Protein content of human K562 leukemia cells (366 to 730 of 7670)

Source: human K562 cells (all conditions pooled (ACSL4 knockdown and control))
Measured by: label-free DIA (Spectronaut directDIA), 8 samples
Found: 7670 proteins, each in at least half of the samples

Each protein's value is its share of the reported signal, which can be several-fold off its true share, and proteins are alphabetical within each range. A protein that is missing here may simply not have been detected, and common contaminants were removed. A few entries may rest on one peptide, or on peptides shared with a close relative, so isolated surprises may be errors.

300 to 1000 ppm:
symbol,accession
AARS1,P49588
ACAT1,P24752
ACIN1,Q9UKV3
ACLY,P53396
ACOT7,O00154
ACTN4,O43707
ADSS2,P30520
ANXA2,P07355
ARPC1B,O15143
ASNS,P08243
ATP5PB,P24539
BSG,P35613
BUB3,O43684
BZW2,Q9Y6E2
CA8,P35219
CAD,P27708
CALR,P27797
CAND1,Q86VP6
CAPN1,P07384
CDC42,P60953
CHCHD2,Q9Y6H1
CHST11,Q9NPF2
CLNS1A,P54105
CLPX,O76031
CLTCL1,P53675
COASY,Q13057
COPA,P53621
COPB2,P35606
CORO1C,Q9ULV4
COX4I1,P13073
CSE1L,P55060
DDB1,Q16531
DDX1,Q92499
DDX6,P26196
DECR1,Q16698
DEK,P35659
DHX15,O43143
DIAPH1,O60610
DLAT,P10515
DNM1L,O00429
EDF1,O60869
EEF1B2,P24534
EEF1E1,O43324
EIF2S3,P41091
EIF3A,Q14152
EIF3D,O15371
EIF3E,P60228
EIF3H,O15372
EIF3J,O75822
EIF4A3,P38919
EIF4G1,Q04637
EIF4H,Q15056
EIF5B,O60841
ERP44,Q9BS26
ESD,P10768
ETFA,P13804
EWSR1,Q01844
EZR,P15311
FARSB,Q9NSD9
FASN,P49327
FBL,P22087
FUBP1,Q96AE4
GANAB,Q14697
GCN1,Q92616
GLRX3,O76003
GLUD1,P00367
GNL1,P36915
GOT1,P17174
H1-3,P16402
HDAC1,Q13547
HMBS,P08397
HMGN3,Q15651
HNRNPAB,Q99729
HNRNPF,P52597
HNRNPR,O43390
HSP90AA4P,Q58FG1
HSP90AB3P,Q58FF7
HSPH1,Q92598
IDE,P14735
IDH2,P48735
IMMT,Q16891
INPP5F,Q9Y2H2
IPO5,O00410
IPO7,O95373
KPNA2,P52292
KRT19,P08727
LARS1,Q9P2J5
LBR,Q14739
LMAN2,Q12907
LRRC47,Q8N1G4
LUC7L2,Q9Y383
MAP1LC3B2/MAP1LC3B,A6NCE7
MAPK1,P28482
MIF,P14174
MKI67,P46013
MPP1,Q00013
MT-CO2,P00403
MTDH,Q86UE4
MYL12B/MYL12A,O14950
NAMPT,P43490
NANS,Q9NR45
NASP,P49321
NOLC1,Q14978
NPEPPS,P55786
NUDT21,O43809
PABPC4,Q13310
PABPN1,Q86U42
PCNA,P12004
PDAP1,Q13442
PDCD6IP,Q8WUM4
PDIA4,P13667
PGAM1,P18669
PGAM5,Q96HS1
POLA1,P09884
POLR1A,O95602
PPIAL4C,A0A0B4J2A2
PPP1CC,P36873
PPP2CA,P67775
PRDX4,Q13162
PRMT5,O14744
PRPF19,Q9UMS4
PRPF8,Q6P2Q9
PSMA3,P25788
PSMA6,P60900
PSMB1,P20618
PSMB2,P49721
PSMB4,P28070
PSMB7,Q99436
PSMC3,P17980
PSMC5,P62195
PSMD1,Q99460
PSMD12,O00232
PSMD13,Q9UNM6
PSMD2,Q13200
PSMD3,O43242
PYCR1,P32322
QARS1,P47897
RAB1B,Q9H0U4
RAB5A,P20339
RAC1,P63000
RALY,Q9UKM9
RARS1,P54136
RBM39,Q14498
RCC1,P18754
RHOC,P08134
RNPEP,Q9H4A4
RPL13,P26373
RPL18A,Q02543
RPL28,P46779
RPL30,P62888
RPL36A,P83881
RPS27,P42677
RSL1D1,O76021
RTN4,Q9NQC3
SAFB2,Q14151
SAR1B,Q9Y6B6
SARS1,P49591
SERPINB6,P35237
SF3A1,Q15459
SF3B3,Q15393
SFXN1,Q9H9B4
SLC1A5,Q15758
SLC3A2,P08195
SNRPA,P09012
SNRPA1,P09661
SNRPB,P14678
SNRPE,P62304
SORD,Q00796
SRP14,P37108
SRRM2,Q9UQ35
SRSF2,Q01130
SSRP1,Q08945
STARD9,Q9P2P6
STMN1,P16949
STT3A,P46977
TAGLN2,P37802
TNPO1,Q92973
TOP1,P11387
TPM3,P06753
TRA2B,P62995
TUBB6,Q9BUF5
TXNL1,O43396
UBA1,P22314
UBA2,Q9UBT2
UPF1,Q92900
UQCRC1,P31930
UQCRFS1,P47985
VAPA,Q9P0L0
VARS1,P26640
VCL,P18206
VDAC3,Q9Y277
VPS35,Q96QK1
WARS1,P23381
WDR1,O75083
XPO7,Q9UIA9
YWHAH,Q04917
YWHAQ,P27348

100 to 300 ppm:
gene name,accession
ABCE1,P61221
ACAT2,Q9BWD1
ACTR3,P61158
ADH5,P11766
ADRM1,Q16186
AHNAK,Q09666
AP2A1,O95782
APEX1,P27695
API5,Q9BZZ5
ARCN1,P48444
ARF4,P18085
ARHGEF2,Q92974
ARPC2,O15144
ATP1A1,P05023
ATP2A2,P16615
ATP5ME,P56385
ATP5MF,P56134
BLVRA,P53004
BZW1,Q7L1Q6
CARS1,P49589
CBX3,Q13185
CCAR2,Q8N163
CDK2,P24941
CHCHD3,Q9NX63
CHMP4B,Q9H444
CMBL,Q96DG6
CMPK1,P30085
COMT,P21964
COPB1,P53618
COPZ1,P61923
CORO1B,Q9BR76
COX7A2,P14406
CPOX,P36551
CPSF7,Q8N684
CRKL,P46109
CRYZL1,O95825
CSDE1,O75534
CTNNAL1,Q9UBT7
CTPS1,P17812
CTSB,P07858
CTSD,P07339
CYB5R3,P00387
DAD1,P61803
DDX19A,Q9NUU7
DDX39A,O00148
DDX46,Q7L014
DENR,O43583
DNAJA1,P31689
DNAJC8,O75937
DNAJC9,Q8WXX5
DNM2,P50570
DRG1,Q9Y295
ECH1,Q13011
EIF3F,O00303
EIF3G,O75821
EIF3I,Q13347
EIF4G2,P78344
EIF5,P55010
EPB41L2,O43491
ERP29,P30040
FAH,P16930
FDPS,P14324
FDXR,P22570
FKBP4,Q02790
FLNB,O75369
G3BP1,Q13283
GLO1,Q04760
GLS,O94925
GLUD2,P49448
GNB2,P62879
GSS,P48637
GTF2F2,P13984
GTF2I,P78347
HADH,Q16836
HARS1,P12081
HNRNPUL2,Q1KMD3
HPRT1,P00492
HSD17B10,Q99714
IDH1,O75874
IDH3A,P50213
ISOC1,Q96CN7
KARS1,Q15046
KAT6A,Q92794
KIF2C,Q99661
KRT8,P05787
LAP3,P28838
LARP1,Q6PKG0
LMAN1,P49257
LMNB2,Q03252
LONP1,P36776
LRRK1,Q38SD2
MAGI3,Q5TCQ9
MGST2,Q99735
MIA3,Q5JRA6
MSH2,P43246
MSH6,P52701
MTA2,O94776
MTMR12,Q9C0I1
NAP1L4,Q99733
NKRF,O15226
NLRP10,Q86W26
NRDC,O43847
NSUN2,Q08J23
NUDT5,Q9UKK9
NUP205,Q92621
NUP210,Q8TEM1
NUP93,Q8N1F7
P4HB,P07237
PCMT1,P22061
PMPCB,O75439
PNP,P00491
PPM1F,P49593
PPME1,Q9Y570
PPP2R1A,P30153
PRDX3,P30048
PRPS1,P60891
PRRC2C,Q9Y520
PSMA2,P25787
PSMA5,P28066
PSMB3,P49720
PSMD8,P48556
PSME3,P61289
PSMG1,O95456
RAB5C,P51148
RAB6B,Q9NRW1
RANGAP1,P46060
RPL35A,P18077
RPN2,P04844
RPS12,P25398
RPS27L,Q71UM5
RRM2,P31350
RTCB,Q9Y3I0
SART3,Q15020
SBDS,Q9Y3A5
SDHA,P31040
SEC11A,P67812
SEPTIN11,Q9NVA2
SEPTIN9,Q9UHD8
SF3B6,Q9Y3B4
SLC25A1,P53007
SLC25A13,Q9UJS0
SLC2A1,P11166
SLIRP,Q9GZT3
SNAP29,O95721
SOD1,P00441
SRRT,Q9BXP5
SSR4,P51571
STRBP,Q96SI9
SUGT1,Q9Y2Z0
SUPT16H,Q9Y5B9
THRAP3,Q9Y2W1
TIMM50,Q3ZCQ8
TLN1,Q9Y490
TMEM33,P57088
TOMM22,Q9NS69
TPM4,P67936
TTLL12,Q14166
TUBA3C/TUBA3D,P0DPH7
TXN,P10599
TXNDC5,Q8NBS9
UBE2K,P61086
UBE2S,Q16763
USP14,P54578
USP7,Q93009
VAT1,Q99536
WDR77,Q9BQA1
XPO1,O14980
ZNF207,O43670